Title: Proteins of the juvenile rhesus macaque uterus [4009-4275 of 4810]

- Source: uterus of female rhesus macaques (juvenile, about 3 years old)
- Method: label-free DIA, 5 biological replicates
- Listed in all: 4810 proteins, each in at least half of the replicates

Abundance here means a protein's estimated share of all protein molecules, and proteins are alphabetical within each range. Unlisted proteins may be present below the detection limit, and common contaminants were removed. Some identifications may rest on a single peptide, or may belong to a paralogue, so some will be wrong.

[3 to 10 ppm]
id,description
A0A1D5Q1G1,
A0A1D5Q2H6,
A0A1D5Q4H9,
A0A1D5Q5K9,
A0A1D5Q5P2,
A0A1D5Q699,
A0A1D5Q736,
A0A1D5Q766,
A0A1D5Q7I2,
A0A1D5Q7V1,
A0A1D5QAW8,
A0A1D5QC18,
A0A1D5QDG2,
A0A1D5QEF1,
A0A1D5QFK2,
A0A1D5QLS5,
A0A1D5QM68,
A0A1D5QMD8,
A0A1D5QNT4,
A0A1D5QNU0,
A0A1D5QP39,
A0A1D5QQ67,
A0A1D5QTZ4,
A0A1D5QVC7,
A0A1D5QVT3,
A0A1D5QXU4,
A0A1D5QYM9,
A0A1D5QZC0,
A0A1D5R2D6,
A0A1D5R416,
A0A1D5R436,
A0A1D5R603,
A0A1D5R6F1,
A0A1D5R789,
A0A1D5RA11,
A0A1D5RA75,
A0A1D5RBR7,
A0A1D5RCR3,
A0A1D5RE15,
A0A1D5RF19,
A0A1D5RFP2,
A0A1D5RJJ7,
ACSM3,medium-chain acyl-CoA ligase
ADA,Adenosine deaminase
ADAMTS5,A disintegrin and metalloproteinase with thrombospondin motifs 5
ADIH,Adiponectin H
ADPRH,ADP-ribosylhydrolase ARH1
AHDC1,AT-hook DNA binding motif containing 1
AKT1,RAC-alpha serine/threonine-protein kinase
ANAPC2,Anaphase-promoting complex subunit 2
ANKAR,Ankyrin and armadillo repeat containing
ANKMY2,Ankyrin repeat and MYND domain-containing protein 2
ARFIP1,ADP ribosylation factor interacting protein 1
ARHGEF6,Rho guanine nucleotide exchange factor 6
ARMC8,Armadillo repeat-containing protein 8
ARMCX3,Armadillo repeat-containing X-linked protein 3
ARMT1,Sugar phosphate phosphatase
ASAP2,"ArfGAP with SH3 domain, ankyrin repeat and PH domain 2"
BABAM1,BRISC and BRCA1-A complex member 1
BAD,BCL2 associated agonist of cell death
BCL7C,BAF chromatin remodeling complex subunit BCL7C
BOK,Bcl-2-related ovarian killer protein
C1orf163,Cytochrome c oxidase assembly factor 7
CADM3,Cell adhesion molecule 3
CAPN6,Calpain-6
CASQ2,Calsequestrin
CBS,Cystathionine beta-synthase
CCDC132,Coiled-coil domain-containing protein 132 isoform a
CCND3,Mediator of RNA polymerase II transcription subunit 20
CDC123,Translation initiation factor eIF2 assembly protein
CDC16,Cell division cycle 16
CDC73,Parafibromin
CEP135,Centrosomal protein 135
CEP41,Centrosomal protein of 41 kDa
CERT1,Ceramide transfer protein
CHURC1,Protein farnesyltransferase subunit beta
CLYBL,"Citramalyl-CoA lyase, mitochondrial"
CNOT10,CCR4-NOT transcription complex subunit 10
CNTNAP1,Contactin associated protein 1
COPG2,Coatomer subunit gamma
CSTF3,Cleavage stimulation factor subunit 3
CTDP1,RNA polymerase II subunit A C-terminal domain phosphatase
CUL7,Cullin 7
CYBB,NADPH oxidase 2
CYBC1,Essential for reactive oxygen species protein
DAAM1,Disheveled-associated activator of morphogenesis 1
DCTD,Deoxycytidylate deaminase
DDX39A,RNA helicase
DHX36,ATP-dependent DNA/RNA helicase DHX36
DNM3,Dynamin-3
DPH2,2-(3-amino-3-carboxypropyl)histidine synthase subunit 2
DPP8,dipeptidyl-peptidase IV
EDC3,Enhancer of mRNA-decapping protein 3
EGK_00211,Nicotinamide-nucleotide adenylyltransferase
EGK_03782,"Sulfite oxidase, mitochondrial"
EGK_04243,Sin3 histone deacetylase corepressor complex component SDS3
EGK_04320,Cyclin-dependent kinase 2-associated protein 1
EGK_04815,ATP-binding cassette sub-family B member 6
EGK_05805,"NAD-dependent deacetylase sirtuin-3, mitochondrial"
EGK_05987,U4/U6.U5 tri-snRNP-associated 110 kDa protein
EGK_07630,Activating signal cointegrator 1 complex subunit 3
EGK_07898,Serine palmitoyltransferase 1
EGK_09503,Proteasome assembly chaperone 2
EGK_10008,Tyrosine-protein kinase receptor
EGK_11359,E3 ubiquitin-protein ligase
EGK_12312,Mesothelin
EGK_14420,Receptor-interacting serine/threonine-protein kinase 1
EGK_15144,Small integral membrane protein 8
EGK_15199,E3 ubiquitin-protein ligase HACE1
EGK_17525,Paracingulin
EGK_17836,CREB-regulated transcription coactivator 3
EGK_19264,WASH complex subunit 5
EGK_19405,Nucleolar GTP-binding protein 1
EGK_19558,Junctional cadherin 5 associated
EGK_19777,"ATP-dependent RNA helicase SUPV3L1, mitochondrial"
EGK_20396,Uncharacterized protein
EGK_20580,Protein LAS1-like protein
EHMT1,[histone H3]-lysine(9) N-methyltransferase
EIF2B2,Translation initiation factor eIF2B subunit beta
EIF2B3,Translation initiation factor eIF2B subunit gamma
ELMO2,Engulfment and cell motility 2
EMG1,18S rRNA (pseudouridine(1248)-N1)-methyltransferase
ENPP6,Glycerophosphocholine cholinephosphodiesterase ENPP6
EXOSC2,Exosome complex component RRP4
EXOSC8,Exosome complex component RRP43
F6PU89,
F6RCZ5,
F6V5K8,
F6ZVW9,
F6ZZM5,
F7BM73,
F7EBS1,
F7FDP9,
F7FF32,
F7FRI0,
F7GTZ5,
F7HGX9,
F7HTW4,
FLYWCH2,FLYWCH family member 2
FOLR2,Folate receptor beta
FREM2,FRAS1-related extracellular matrix protein 2
FUCA2,Alpha-L-fucosidase
FUT11,GDP-fucose protein O-fucosyltransferase
G7N927,
GFM1,"Elongation factor G, mitochondrial"
GGA2,"Golgi associated, gamma adaptin ear containing, ARF binding protein 2"
GPLD1,Phosphatidylinositol-glycan-specific phospholipase D
GRIPAP1,GRIP1 associated protein 1
GRK2,G protein-coupled receptor kinase
GSDMD,Gasdermin D
HIC1,Hypermethylated in cancer 1 protein
HSD11B2,11-beta-hydroxysteroid dehydrogenase type 2
IFT122,Intraflagellar transport protein 122 homolog
IKBKB,Inhibitor of nuclear factor kappa B kinase subunit beta
INPP4B,"phosphatidylinositol-3,4-bisphosphate 4-phosphatase"
INTS1,Integrator complex subunit 1
IRS1,Insulin receptor substrate 1
ITGA2,Integrin alpha-2
JPT1,Jupiter microtubule associated homolog 1
KIF3A,Kinesin-like protein
KIN,DNA/RNA-binding protein KIN17
LIMK2,E3 ubiquitin-protein ligase RNF
LOC100428304,AIG1-type G domain-containing protein
LOC695158,Guanylate binding protein 7
LOC702827,Gamma-aminobutyric acid receptor-associated protein
LOC713553,RNA binding motif protein 4B
LRRFIP1,LRR binding FLII interacting protein 1
LTBP3,Latent-transforming growth factor beta-binding protein 3
MAFF,MAF bZIP transcription factor F
MAP2,Microtubule-associated protein
MAP4K5,Mitogen-activated protein kinase kinase kinase kinase
MARK2,Serine/threonine-protein kinase MARK2
MBLAC1,Metallo-beta-lactamase domain-containing protein 1
MCMBP,Mini-chromosome maintenance complex-binding protein
ME3,Malic enzyme
MICAL3,F-actin monooxygenase
MICU1,"Calcium uptake protein 1, mitochondrial"
MIDEAS,Mitotic deacetylase associated SANT domain protein
MPO,Myeloperoxidase
MRPL44,Large ribosomal subunit protein mL44
MTMR9,Myotubularin-related protein 9
MUCL1,Mucin-like 1
MYEF2,Myelin expression factor 2
MYO6,Unconventional myosin-VI
N4BP1,NEDD4-binding protein 1
NBEA,Neurobeachin
NBN,Nibrin
NCDN,Neurochondrin
NDRG4,Protein NDRG4
NDUFAF3,NADH dehydrogenase [ubiquinone] 1 alpha subcomplex assembly factor 3
NEDD4,E3 ubiquitin-protein ligase
NHLRC3,NHL repeat-containing protein 3
NMT1,Glycylpeptide N-tetradecanoyltransferase
NR2C2,Nuclear receptor subfamily 2 group C member 2
NUP188,Nucleoporin NUP188
NUP42,Nucleoporin NUP42
NUP50,Nuclear pore complex protein Nup50
PABPC5,Polyadenylate-binding protein 5
PARS2,"Probable proline--tRNA ligase, mitochondrial"
PHC3,Polyhomeotic homolog 3
PIP4K2B,1-phosphatidylinositol-5-phosphate 4-kinase
POLR2M,DNA-directed RNA polymerase II subunit GRINL1A
PON2,Paraoxonase
PPP4R2,Protein phosphatase 4 regulatory subunit 2
PSMG1,Proteasome assembly chaperone 1
PTPRM,protein-tyrosine-phosphatase
PWP1,Periodic tryptophan protein 1 homolog
PWP2,Periodic tryptophan protein 2 homolog
RAA1,Angiogenin
RABEP1,Rab GTPase-binding effector protein 1
RBKS,Ribokinase
RBM12B,RNA-binding protein 12B
RBM33,RNA-binding protein 33
RETREG2,Reticulophagy regulator family member 2
RFX2,DNA-binding protein RFX2
RIOX2,Bifunctional lysine-specific demethylase and histidyl-hydroxylase
RNF213,E3 ubiquitin-protein ligase RNF213
RPS6KA4,non-specific serine/threonine protein kinase
RSPO3,R-spondin-3
RUFY1,RUN and FYVE domain-containing protein 1
RUSF1,RUS family member 1
SAP130,Sin3A associated protein 130
SCAMP1,Secretory carrier-associated membrane protein
SCAPER,S-phase cyclin A associated protein in the ER
SCRN3,Secernin 3
SDC4,Syndecan
SENP8,Sentrin-specific protease 8
SERPINA7,Alpha-1-antitrypsin
SFXN2,Sidoreflexin
SH3BP4,SH3 domain-binding protein 4
SH3KBP1,SH3 domain containing kinase binding protein 1
SLC11A1,protein-serine/threonine phosphatase
SNX4,Sorting nexin-4
SOWAHC,Sosondowah ankyrin repeat domain family member C
SPTB,Spectrin beta chain
SRBD1,S1 RNA-binding domain-containing protein 1
SSU72,RNA polymerase II subunit A C-terminal domain phosphatase SSU72
STAR,U6 snRNA-associated Sm-like protein LSm1
STK3,Serine/threonine-protein kinase 3
TAPBPL,Tapasin-related protein
TBC1D10B,TBC1 domain family member 10B
TCF25,Transcription factor 25
TEX10,Testis-expressed protein 10
TGFBRAP1,Transforming growth factor beta receptor associated protein 1
THAP11,THAP domain-containing protein 11
THOC1,THO complex subunit 1
TIMP3,Metalloproteinase inhibitor 3
TMEM231,Transmembrane protein 231
TMX2,Thioredoxin-related transmembrane protein 2
TNFAIP2,Tumor necrosis factor alpha-induced protein 2
TOR1AIP2,Torsin A interacting protein 2
TPBG,Trophoblast glycoprotein
TRRAP,Transformation/transcription domain associated protein
TXN2,"Thioredoxin, mitochondrial"
UBA5,Ubiquitin-like modifier-activating enzyme 5
UBE2Q2,F-box only protein 22 isoform a
UBR7,Putative E3 ubiquitin-protein ligase UBR7
USP48,Ubiquitin carboxyl-terminal hydrolase 48
VAMP7,Vesicle-associated membrane protein 7
VPS18,Vacuolar protein sorting-associated protein 18 homolog
YEATS4,YEATS domain-containing protein 4
YIPF5,Protein YIPF
ZC3H15,Zinc finger CCCH domain-containing protein 15
ZFR,Zinc finger RNA-binding protein
ZFX,Zinc finger protein X-linked
ZMIZ1,Zinc finger MIZ-type containing 1
ZNF579,Zinc finger protein 579